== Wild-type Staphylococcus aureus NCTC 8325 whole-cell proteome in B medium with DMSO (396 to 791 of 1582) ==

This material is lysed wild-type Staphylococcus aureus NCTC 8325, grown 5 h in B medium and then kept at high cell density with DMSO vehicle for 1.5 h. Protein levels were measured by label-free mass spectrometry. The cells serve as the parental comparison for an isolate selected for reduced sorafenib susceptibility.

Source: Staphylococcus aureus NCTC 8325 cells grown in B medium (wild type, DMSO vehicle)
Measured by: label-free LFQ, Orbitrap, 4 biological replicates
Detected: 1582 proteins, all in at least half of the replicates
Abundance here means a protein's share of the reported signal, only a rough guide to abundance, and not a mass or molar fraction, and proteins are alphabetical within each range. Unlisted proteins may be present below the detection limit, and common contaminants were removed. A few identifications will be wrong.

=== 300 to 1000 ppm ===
Gene,Protein
accD,Acetyl-coenzyme A carboxylase carboxyl transferase subunit beta
arcC1,Carbamate kinase 1
argR,Arginine repressor
asd,Aspartate-semialdehyde dehydrogenase
azoR,FMN-dependent NADH:quinone oxidoreductase
coaE,Dephospho-CoA kinase
cshB,DEAD-box ATP-dependent RNA helicase CshB
cvfB,Conserved virulence factor B
der,GTPase Der
dnaA,Chromosomal replication initiator protein DnaA
dnaJ,Chaperone protein DnaJ
fabZ,3-hydroxyacyl-[acyl-carrier-protein] dehydratase FabZ
femA,Aminoacyltransferase FemA
ftsY,Signal recognition particle receptor FtsY
gatC,Aspartyl/glutamyl-tRNA(Asn/Gln) amidotransferase subunit C
glmU,Bifunctional protein GlmU
groES,Co-chaperonin GroES
hemC,Porphobilinogen deaminase
hisS,Histidine--tRNA ligase
hprK,HPr kinase/phosphorylase
lipM,Octanoyltransferase LipM
ltaS,Lipoteichoic acid synthase
mtnN,5'-methylthioadenosine/S-adenosylhomocysteine nucleosidase
murC,UDP-N-acetylmuramate--L-alanine ligase
murT,Lipid II isoglutaminyl synthase (glutamine-hydrolyzing) subunit MurT
parC,DNA topoisomerase 4 subunit A
parE,DNA topoisomerase 4 subunit B
pcrA,ATP-dependent DNA helicase PcrA
pepT,Peptidase T
pgcA,Phosphoglucomutase
purL,Phosphoribosylformylglycinamidine synthase subunit PurL
pyrC,Dihydroorotase
rex,Redox-sensing transcriptional repressor Rex
rplX,Large ribosomal subunit protein uL24
rsbV,Anti-sigma-B factor antagonist
SAOUHSC_00158,PTS system MurNAc-GlcNAc-specific EIIBC component
SAOUHSC_00181,Xylose isomerase-like TIM barrel domain-containing protein
SAOUHSC_00542,Cof-type HAD-IIB family hydrolase
SAOUHSC_00603,NADP-dependent oxidoreductase domain-containing protein
SAOUHSC_00647,ABC transporter ATP-binding protein
SAOUHSC_00669,DUF47 domain-containing protein
SAOUHSC_00708,"Fructose specific permease, putative"
SAOUHSC_00808,DUF5067 domain-containing protein
SAOUHSC_00864,DUF86 domain-containing protein
SAOUHSC_00893,"FMN oxidoreductase, putative"
SAOUHSC_00903,Signal peptidase I
SAOUHSC_01138,Uncharacterized N-acetyltransferase SAOUHSC_01138
SAOUHSC_01184,Ribosomal RNA small subunit methyltransferase B
SAOUHSC_01189,Ribulose-phosphate 3-epimerase
SAOUHSC_01282,Glutathione peroxidase
SAOUHSC_01323,Cof-type HAD-IIB family hydrolase
SAOUHSC_01365,Uncharacterized protein
SAOUHSC_01383,Oligopeptidase F
SAOUHSC_01408,TelA-like protein SAOUHSC_01408
SAOUHSC_01499,Uncharacterized protein
SAOUHSC_01576,Exonuclease family
SAOUHSC_01601,Alpha-amylase
SAOUHSC_01612,Pyruvate dehydrogenase E1 component subunit beta
SAOUHSC_01623,Biotin carboxylase
SAOUHSC_01624,Biotin carboxyl carrier protein of acetyl-CoA carboxylase
SAOUHSC_01747,"Preprotein translocase, YajC subunit"
SAOUHSC_01782,Nudix hydrolase domain-containing protein
SAOUHSC_01857,FtsK domain-containing protein
SAOUHSC_01861,Glutamyl aminopeptidase
SAOUHSC_01869,YtxH domain-containing protein
SAOUHSC_01979,HTH cro/C1-type domain-containing protein
SAOUHSC_02152,"ABC transporter, ATP-binding protein, putative"
SAOUHSC_02383,EVE domain-containing protein
SAOUHSC_02447,Enoyl reductase (ER) domain-containing protein
SAOUHSC_02460,NADP-dependent oxidoreductase domain-containing protein
SAOUHSC_02568,YokE-like PH domain-containing protein
SAOUHSC_02574,"6-phosphogluconate dehydrogenase, decarboxylating"
SAOUHSC_02652,Enoyl reductase (ER) domain-containing protein
SAOUHSC_02684,"Assimilatory nitrite reductase [NAD(P)H], large subunit, putative"
SAOUHSC_02690,ZinT domain-containing protein
SAOUHSC_02791,8-oxo-dGTP diphosphatase
SAOUHSC_02912,PhnB-like domain-containing protein
SAOUHSC_02978,"Phage infection protein, putative"
sarX,HTH-type transcriptional regulator SarX
secD,Multifunctional fusion protein
spoVG,Putative septation protein SpoVG
srrA,Transcriptional regulatory protein SrrA
tarK,Teichoic acid ribitol-phosphate polymerase TarK
trmFO,Methylenetetrahydrofolate--tRNA-(uracil-5-)-methyltransferase TrmFO
uvrA,UvrABC system protein A
walR,Transcriptional regulatory protein WalR

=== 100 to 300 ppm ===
Symbol,Name
accA,Acetyl-coenzyme A carboxylase carboxyl transferase subunit alpha
addA,ATP-dependent helicase/nuclease subunit A
aldH1,"4,4'-diaponeurosporen-aldehyde dehydrogenase"
alr1,Alanine racemase 1
apt,Adenine phosphoribosyltransferase
arcA,Arginine deiminase
arlR,Response regulator ArlR
aroA,3-phosphoshikimate 1-carboxyvinyltransferase
aroC,Chorismate synthase
aroE,Shikimate dehydrogenase (NADP(+))
azo1,FMN-dependent NADPH-azoreductase
clfB,Clumping factor B
coaBC,Coenzyme A biosynthesis bifunctional protein CoaBC
dagK,Diacylglycerol kinase
dinG,3'-5' exonuclease DinG
drp35,Lactonase drp35
era,GTPase Era
esaA,Type VII secretion system accessory factor EsaA
fni,Isopentenyl-diphosphate delta-isomerase
folE2,GTP cyclohydrolase FolE2
gatD,Lipid II isoglutaminyl synthase (glutamine-hydrolyzing) subunit GatD
glcB,PTS system glucoside-specific EIICBA component
gmk,Guanylate kinase
gpmA,"2,3-bisphosphoglycerate-dependent phosphoglycerate mutase"
guaC,GMP reductase
hly,Alpha-hemolysin
hslV,ATP-dependent protease subunit HslV
hutG,Formimidoylglutamase
lyrA,Lysostaphin resistance protein A
map,Methionine aminopeptidase
mcsB,Protein-arginine kinase
menD,2-succinyl-5-enolpyruvyl-6-hydroxy-3-cyclohexene-1-carboxylate synthase
mfd,Transcription-repair-coupling factor
miaB,tRNA-2-methylthio-N(6)-dimethylallyladenosine synthase
mnmA,tRNA-specific 2-thiouridylase MnmA
mnmE,tRNA modification GTPase MnmE
mnmG,tRNA uridine 5-carboxymethylaminomethyl modification enzyme MnmG
msrA1,Peptide methionine sulfoxide reductase MsrA 1
msrA2,Peptide methionine sulfoxide reductase MsrA 2
msrR,Regulatory protein MsrR
mtlD,Mannitol-1-phosphate 5-dehydrogenase
murB,UDP-N-acetylenolpyruvoylglucosamine reductase
murE,UDP-N-acetylmuramoyl-L-alanyl-D-glutamate--L-lysine ligase
murF,UDP-N-acetylmuramoyl-tripeptide--D-alanyl-D-alanine ligase
mutL,DNA mismatch repair protein MutL
mutS,DNA mismatch repair protein MutS
mutS2,Endonuclease MutS2
nagB,Glucosamine-6-phosphate deaminase
nanA,N-acetylneuraminate lyase
nanE,Putative N-acetylmannosamine-6-phosphate 2-epimerase
nrdR,Transcriptional repressor NrdR
nusB,Transcription antitermination protein NusB
oatA,O-acetyltransferase OatA
pflA,Pyruvate formate-lyase-activating enzyme
pheS,Phenylalanine--tRNA ligase alpha subunit
polC,DNA polymerase III PolC-type
potA,Spermidine/putrescine import ATP-binding protein PotA
prfC,Peptide chain release factor 3
proC,Pyrroline-5-carboxylate reductase
purD,Phosphoribosylamine--glycine ligase
purE,N5-carboxyaminoimidazole ribonucleotide mutase
purF,Amidophosphoribosyltransferase
purM,Phosphoribosylformylglycinamidine cyclo-ligase
purS,Phosphoribosylformylglycinamidine synthase subunit PurS
pyrR,Bifunctional protein PyrR
queA,S-adenosylmethionine:tRNA ribosyltransferase-isomerase
rbfA,Ribosome-binding factor A
rbsK,Ribokinase
rimM,Ribosome maturation factor RimM
rlmH,Ribosomal RNA large subunit methyltransferase H
rlmN,Probable dual-specificity RNA methyltransferase RlmN
rnc,Ribonuclease 3
rnr,Ribonuclease R
rny,Ribonuclease Y
rpiA,Ribose-5-phosphate isomerase A
rplT,Large ribosomal subunit protein bL20
rpoY,DNA-directed RNA polymerase subunit epsilon
rpsU,Small ribosomal subunit protein bS21
rqcH,Rqc2 homolog RqcH
rsfS,Ribosomal silencing factor RsfS
rsmA,Ribosomal RNA small subunit methyltransferase A
rsmH,Ribosomal RNA small subunit methyltransferase H
ruvA,Holliday junction branch migration complex subunit RuvA
saeR,Response regulator SaeR
saeS,Histidine protein kinase SaeS
SAOUHSC_00015,Cyclic-di-AMP phosphodiesterase
SAOUHSC_00018,Replicative DNA helicase
SAOUHSC_00030,TIGR04141 family sporadically distributed protein
SAOUHSC_00049,DNA2/NAM7 helicase-like C-terminal domain-containing protein
SAOUHSC_00162,Type I restriction enzyme endonuclease subunit
SAOUHSC_00179,Gfo/Idh/MocA family oxidoreductase
SAOUHSC_00195,Probable acetyl-CoA acyltransferase
SAOUHSC_00275,Cytosolic protein
SAOUHSC_00277,TIGR01741 family protein
SAOUHSC_00311,PTS EIIB type-2 domain-containing protein
SAOUHSC_00333,"ABC transporter, ATP-binding protein, putative"
SAOUHSC_00344,Mechanosensitive ion channel family protein
SAOUHSC_00349,Single-stranded DNA-binding protein
SAOUHSC_00356,PepSY domain-containing protein
SAOUHSC_00357,HTH cro/C1-type domain-containing protein
SAOUHSC_00362,NDxxF motif lipoprotein
SAOUHSC_00406,Cytosolic protein
SAOUHSC_00417,Serine aminopeptidase S33 domain-containing protein
SAOUHSC_00438,"Alpha,alpha-phosphotrehalase"
SAOUHSC_00442,DNA-directed DNA polymerase
SAOUHSC_00444,Nucleoid-associated protein SAOUHSC_00444
SAOUHSC_00452,Protein from nitrogen regulatory protein P-II (GLNB) family
SAOUHSC_00462,Uncharacterized protein
SAOUHSC_00485,Hypoxanthine phosphoribosyltransferase
SAOUHSC_00489,Dihydropteroate synthase
SAOUHSC_00501,NupC/NupG family nucleoside CNT transporter
SAOUHSC_00513,Putative TrmH family tRNA/rRNA methyltransferase
SAOUHSC_00538,"Haloacid dehalogenase-like hydrolase, putative"
SAOUHSC_00548,Glycosyl transferase family 1 domain-containing protein
SAOUHSC_00550,Bacillithiol biosynthesis deacetylase BshB2
SAOUHSC_00555,"Hydrolase, haloacid dehalogenase-like"
SAOUHSC_00577,mevalonate kinase
SAOUHSC_00584,LXG domain-containing protein
SAOUHSC_00605,N-acetyltransferase domain-containing protein
SAOUHSC_00607,Cytosolic protein
SAOUHSC_00613,"Iron compound ABC transporter, substrate-binding protein, putative"
SAOUHSC_00616,AB hydrolase-1 domain-containing protein
SAOUHSC_00617,Uncharacterized protein
SAOUHSC_00658,phosphoenolpyruvate--glycerone phosphotransferase
SAOUHSC_00679,HTH lysR-type domain-containing protein
SAOUHSC_00696,NADP-dependent oxidoreductase domain-containing protein
SAOUHSC_00710,N-acetylglucosamine-6-phosphate deacetylase
SAOUHSC_00712,NADP-dependent oxidoreductase domain-containing protein
SAOUHSC_00720,"6-carboxy-5,6,7,8-tetrahydropterin synthase"
SAOUHSC_00749,Fe/B12 periplasmic-binding domain-containing protein
SAOUHSC_00756,Glycerate kinase
SAOUHSC_00779,UvrABC system protein B
SAOUHSC_00787,Nucleotide-binding protein SAOUHSC_00787
SAOUHSC_00792,Epimerase family protein SAOUHSC_00792
SAOUHSC_00806,Uncharacterized protein
SAOUHSC_00819,Cold shock protein CspA
SAOUHSC_00830,N-acetyltransferase domain-containing protein
SAOUHSC_00838,DUF1963 domain-containing protein
SAOUHSC_00844,Lipoprotein
SAOUHSC_00850,NIF system FeS cluster assembly NifU N-terminal domain-containing protein
SAOUHSC_00866,"D-isomer specific 2-hydroxyacid dehydrogenase, NAD binding domain protein"
SAOUHSC_00873,NIF system FeS cluster assembly NifU C-terminal domain-containing protein
SAOUHSC_00909,Cof-type HAD-IIB family hydrolase
SAOUHSC_00927,"Oligopeptide ABC transporter, substrate-binding protein, putative"
SAOUHSC_00941,UPF0738 protein SAOUHSC_00941
SAOUHSC_00942,GTP diphosphokinase
SAOUHSC_00958,Serine protease HtrA-like
SAOUHSC_00964,DUF2187 domain-containing protein
SAOUHSC_00972,Uncharacterized protein
SAOUHSC_00973,Uncharacterized protein
SAOUHSC_00974,"Glycosyl transferase, group 1"
SAOUHSC_01026,Class I SAM-dependent rRNA methyltransferase
SAOUHSC_01027,DUF697 domain-containing protein
SAOUHSC_01055,"Inositol monophosphatase family protein, putative"
SAOUHSC_01061,Uncharacterized protein
SAOUHSC_01071,"Glycerophosphoryl diester phosphodiesterase, putative"
SAOUHSC_01091,RNA 2-O ribose methyltransferase substrate binding domain-containing protein
SAOUHSC_01098,DNA polymerase beta
SAOUHSC_01107,Non-canonical purine NTP pyrophosphatase
SAOUHSC_01120,Uncharacterized protein
SAOUHSC_01163,Pseudouridine synthase
SAOUHSC_01174,PhnB-like domain-containing protein
SAOUHSC_01187,Serine/threonine-protein kinase PrkC
SAOUHSC_01214,Ribosome biogenesis GTPase A
SAOUHSC_01239,Zinc metalloprotease
SAOUHSC_01249,Riboflavin biosynthesis protein
SAOUHSC_01253,FtsK domain-containing protein
SAOUHSC_01254,HTH gntR-type domain-containing protein
SAOUHSC_01255,Peptidase M16 C-terminal domain-containing protein
SAOUHSC_01256,Insulinase family protein
SAOUHSC_01264,Uncharacterized protein
SAOUHSC_01265,TIGR00282 family metallophosphoesterase
SAOUHSC_01266,2-oxoacid:acceptor oxidoreductase subunit alpha
SAOUHSC_01268,Thiamine-binding protein domain-containing protein
SAOUHSC_01274,Glycerol uptake operon antiterminator regulatory protein
SAOUHSC_01317,NERD domain-containing protein
SAOUHSC_01324,Uncharacterized protein
SAOUHSC_01336,UPF0291 protein SAOUHSC_01336
SAOUHSC_01338,UPF0154 protein SAOUHSC_01338
SAOUHSC_01346,"Glycine betaine transporter, putative"
SAOUHSC_01349,Uncharacterized protein SAOUHSC_01349
SAOUHSC_01425,N-acetyltransferase domain-containing protein
SAOUHSC_01427,Probable CtpA-like serine protease
SAOUHSC_01434,Dihydrofolate reductase
SAOUHSC_01454,5'-3' exonuclease
SAOUHSC_01455,Dynamin N-terminal domain-containing protein
SAOUHSC_01460,THUMP domain-containing protein
SAOUHSC_01477,Zinc metallopeptidase
SAOUHSC_01487,"Menaquinone biosynthesis methyltransferase, putative"
SAOUHSC_01496,(d)CMP kinase
SAOUHSC_01504,"Ferredoxin, putative"
SAOUHSC_01575,Helix-turn-helix domain protein
SAOUHSC_01580,Phi PVL ORF 30-like protein
SAOUHSC_01584,Uncharacterized protein
SAOUHSC_01587,Pseudouridine synthase
SAOUHSC_01604,VOC domain-containing protein
SAOUHSC_01606,"Peptidase T, putative"
SAOUHSC_01610,Bacilliredoxin SAOUHSC_01610
SAOUHSC_01611,Dihydrolipoamide acetyltransferase component of pyruvate dehydrogenase complex
SAOUHSC_01613,2-oxoisovalerate dehydrogenase subunit alpha
SAOUHSC_01615,DNA repair protein RecN
SAOUHSC_01622,Uncharacterized protein
SAOUHSC_01627,Lipoprotein
SAOUHSC_01630,Rhodanese domain-containing protein
SAOUHSC_01644,Metallo-beta-lactamase domain-containing protein
SAOUHSC_01645,Thiamine-binding protein domain-containing protein
SAOUHSC_01652,Penicillin-binding protein 3
SAOUHSC_01664,"Putative pyruvate, phosphate dikinase regulatory protein"
SAOUHSC_01673,PhoH-like protein
SAOUHSC_01679,Threonylcarbamoyladenosine tRNA methylthiotransferase MtaB
SAOUHSC_01698,CRM domain-containing protein
SAOUHSC_01700,CP-type G domain-containing protein
SAOUHSC_01716,Peptidase family U32 C-terminal domain-containing protein
SAOUHSC_01717,U32 family peptidase
SAOUHSC_01719,UPF0473 protein SAOUHSC_01719
SAOUHSC_01721,UPF0297 protein SAOUHSC_01721
SAOUHSC_01732,Iron-sulfur cluster regulator IscR
SAOUHSC_01734,Replication-associated recombination protein A
SAOUHSC_01742,GTP pyrophosphokinase
SAOUHSC_01759,Cell shape-determining protein MreC
SAOUHSC_01766,Dihydrofolate synthase/folylpolyglutamate synthase
SAOUHSC_01791,Primosomal protein DnaI
SAOUHSC_01812,Uncharacterized protein
SAOUHSC_01816,Uncharacterized peptidase SAOUHSC_01816
SAOUHSC_01821,DNA methylase adenine-specific domain-containing protein
SAOUHSC_01828,GAF domain protein
SAOUHSC_01863,PepSY domain-containing protein
SAOUHSC_01874,Rhodanese domain-containing protein
SAOUHSC_01882,Serine aminopeptidase S33 domain-containing protein
SAOUHSC_01895,
SAOUHSC_01933,site-specific DNA-methyltransferase (adenine-specific)
SAOUHSC_01969,YtxH domain-containing protein
SAOUHSC_01973,HD domain-containing protein
SAOUHSC_01975,Calcineurin-like phosphoesterase domain-containing protein
SAOUHSC_01982,RNA pseudouridylate synthase
SAOUHSC_01988,Putative tRNA (cytidine(34)-2'-O)-methyltransferase
SAOUHSC_01998,Hydroxyacid dehydrogenase
SAOUHSC_02014,Cytosolic protein
SAOUHSC_02036,"Phage structural protein, putative"
SAOUHSC_02043,"Phage head protein, putative"
SAOUHSC_02084,"Phage repressor protein, putative"
SAOUHSC_02087,Conserved hypothetical phage protein
SAOUHSC_02092,"Aminopeptidase PepS, putative"
SAOUHSC_02093,UPF0435 protein SAOUHSC_02093
SAOUHSC_02096,YtxH domain-containing protein
SAOUHSC_02121,CamS family sex pheromone protein
SAOUHSC_02134,Nitric oxide synthase oxygenase
SAOUHSC_02143,Uncharacterized protein SAOUHSC_02143
SAOUHSC_02241,Uncharacterized leukocidin-like protein 1
SAOUHSC_02258,Nitroreductase domain-containing protein
SAOUHSC_02268,Sucrose-6-phosphate hydrolase
SAOUHSC_02335,YwpF protein
SAOUHSC_02352,UDP-N-acetylglucosamine 2-epimerase (non-hydrolyzing)
SAOUHSC_02355,UPF0340 protein SAOUHSC_02355
SAOUHSC_02372,DUF2750 domain-containing protein
SAOUHSC_02396,Cof-type HAD-IIB family hydrolase
SAOUHSC_02402,Mannitol-specific phosphotransferase enzyme IIA component
SAOUHSC_02406,YbbR-like domain-containing protein
SAOUHSC_02465,Uncharacterized hydrolase SAOUHSC_02465
SAOUHSC_02525,Efflux RND transporter permease subunit
SAOUHSC_02544,Molybdenum cofactor biosynthesis protein B
SAOUHSC_02553,Inosine/uridine-preferring nucleoside hydrolase domain-containing protein
SAOUHSC_02579,FAD-binding domain-containing protein
SAOUHSC_02581,DUF1641 domain-containing protein
SAOUHSC_02583,"Transcriptional regulator, putative"
SAOUHSC_02597,"PTS system component, putative"
SAOUHSC_02600,Activator of Hsp90 ATPase homologue 1/2-like C-terminal domain-containing protein
SAOUHSC_02619,ABC transporter domain-containing protein
SAOUHSC_02627,Alpha/beta hydrolase fold-3 domain-containing protein
SAOUHSC_02630,p-hydroxybenzoic acid efflux pump subunit AaeA-like beta-barrel domain-containing protein
SAOUHSC_02665,Pyridoxamine 5'-phosphate oxidase N-terminal domain-containing protein
SAOUHSC_02666,DUF4889 domain-containing protein
SAOUHSC_02670,SHSP domain-containing protein
SAOUHSC_02680,"Nitrate reductase, beta subunit"
SAOUHSC_02697,"Amino acid ABC transporter, ATP-binding protein, putative"
SAOUHSC_02724,Uncharacterized protein
SAOUHSC_02737,"Epimerase/dehydratase, putative"
SAOUHSC_02760,"Glutamate synthase alpha subunit, putative"
SAOUHSC_02790,DUF3427 domain-containing protein
SAOUHSC_02827,Uncharacterized protein
SAOUHSC_02849,"Pyruvate oxidase, putative"
SAOUHSC_02900,Uncharacterized hydrolase SAOUHSC_02900
SAOUHSC_02905,DUF4176 domain-containing protein
SAOUHSC_02909,Dihydroorotate dehydrogenase (quinone)
SAOUHSC_02935,HTH-type transcriptional regulator
SAOUHSC_02962,S-formylglutathione hydrolase
SAOUHSC_02975,"PTS system, fructose-specific IIABC component, putative"
SAOUHSC_02976,Mannose-6-phosphate isomerase
SAOUHSC_02980,Isochorismatase-like domain-containing protein
SAOUHSC_03022,UPF0312 protein SAOUHSC_03022
SAOUHSC_03034,Arylamine N-acetyltransferase
sasG,Surface protein G
sdrC,Serine-aspartate repeat-containing protein C
secY,Protein translocase subunit SecY
sepF,Cell division protein SepF
smc,Chromosome partition protein Smc
srrB,Sensor protein SrrB
ssaA,Staphylococcal secretory antigen SsaA
tagH,Teichoic acids export ATP-binding protein TagH
tarF,Teichoic acid glycerol-phosphate transferase
thiI,Probable tRNA sulfurtransferase
thyA,Thymidylate synthase
topA,DNA topoisomerase 1
topB,DNA topoisomerase 3
udk,Uridine kinase
ung,Uracil-DNA glycosylase
vraR,Response regulator protein VraR
xpt,Xanthine phosphoribosyltransferase
xseA,Exodeoxyribonuclease 7 large subunit
xseB,Exodeoxyribonuclease 7 small subunit